Cadherin, EGF LAG seven-pass G-type receptor 2 (Celsr2), Rattus norvegicus

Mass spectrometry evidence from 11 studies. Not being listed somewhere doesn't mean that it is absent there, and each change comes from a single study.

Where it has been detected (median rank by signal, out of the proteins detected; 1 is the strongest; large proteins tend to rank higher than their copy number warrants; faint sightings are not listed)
cerebrospinal fluid [#300 of 480 (1 study)]
urine [#1200 of 1900 (1 study)]
hippocampus [#2600 of 8500 (2 studies, 2200 to 3000)]
frontal cortex [#2800 of 6700 (1 study)]
medial prefrontal cortex [#2300 of 4500 (1 study)]
nucleus accumbens [#2800 of 5900 (2 studies, 2600 to 2900)]
lateral septum [#2300 of 3800 (1 study)]
kidney [#4800 of 7600 (2 studies, 4500 to 5100)]
neurointermediate lobe of pituitary [#5200 of 7800 (1 study)]
INS-1E cells [#6100 of 10000 (1 study)]

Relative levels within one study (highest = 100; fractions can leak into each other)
fractions of INS-1E cells: nucleus 100, membranes 27, whole 25

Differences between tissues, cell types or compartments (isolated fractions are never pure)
nucleus vs total lysate, in Rattus norvegicus INS-1E cells: 3.8-fold higher (n=3)